Title: SDR – Tropinone reductase homolog At2g29360 in Arabidopsis thaliana [Q9ZW19]

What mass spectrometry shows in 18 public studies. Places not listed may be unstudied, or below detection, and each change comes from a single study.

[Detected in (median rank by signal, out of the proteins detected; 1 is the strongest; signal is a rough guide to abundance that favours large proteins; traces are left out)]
- leaf epidermis: #1600 of 3700 (1 study)
- leaf epidermis (Arabidopsis thaliana with Fusarium graminearum): #2000 of 3600 (1 study)
- leaf: #1900 of 3000 (3 studies)
- rosette: #2200 of 3800 (3 studies, 1400 to 2500)
- shoot: #2700 of 5200 (4 studies, 1900 to 3000)
- seedling: #2700 of 5400 (5 studies, 2300 to 3300)
- whole plant: #3200 of 4900 (3 studies, 2800 to 6800)

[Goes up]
- carbon starvation vs control with carbon, in atg5 knockout [Arabidopsis thaliana plants]: 2.3× (n=4)
- carbon starvation vs control with carbon, in atg7 knockout [Arabidopsis thaliana plants]: 2.6× (n=4)
- carbon starvation vs control with carbon, in atg8 nine-gene mutant [Arabidopsis thaliana plants]: 2× (n=4)

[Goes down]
- carbon starvation vs control with carbon [Arabidopsis thaliana Col-0 plants]: 2.3× (n=4)
- nitrogen starvation vs control with nitrogen [Arabidopsis thaliana Col-0 plants]: 1.9× (n=4)
- nitrogen starvation vs control with nitrogen, in atg7 knockout [Arabidopsis thaliana plants]: 1.8× (n=4)